## Small molecules identified by LC-MS/MS in human stool swab extracts

Stool swabs that volunteers mailed in to a citizen-science gut microbiome project, the same swabs used for 16S rRNA sequencing, were extracted with 90% ethanol and analysed by reverse-phase LC-MS/MS. The participants were chosen to include people reporting no antibiotic use in the past year and people who had taken antibiotics in the past month, and the two groups are pooled here. Compounds were named by matching fragment spectra to reference libraries, so each name is a putative annotation and may stand for a closely related isomer.

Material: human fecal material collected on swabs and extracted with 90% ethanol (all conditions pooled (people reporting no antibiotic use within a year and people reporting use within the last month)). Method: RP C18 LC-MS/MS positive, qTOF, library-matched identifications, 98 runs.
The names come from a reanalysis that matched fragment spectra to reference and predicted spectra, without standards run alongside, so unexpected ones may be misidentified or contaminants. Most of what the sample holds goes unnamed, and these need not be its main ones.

- 12-Ketolithocholic acid	seen in 24 of 98 runs
- Tryptophan	seen in 14 of 98 runs
- Piperine	seen in 13 of 98 runs
- Tetrahydroharman-3-carboxylic acid	seen in 8 of 98 runs
- Lumichrome	seen in 5 of 98 runs

The list mixes compounds made by gut bacteria with compounds from the diet. 12-Ketolithocholic acid is a secondary bile acid that gut bacteria make from host bile acids, and lumichrome is a breakdown product of riboflavin. Piperine comes from black pepper, and tetrahydroharman-3-carboxylic acid, a tryptophan-derived beta-carboline found in many cooked and fermented foods, also likely reflects diet.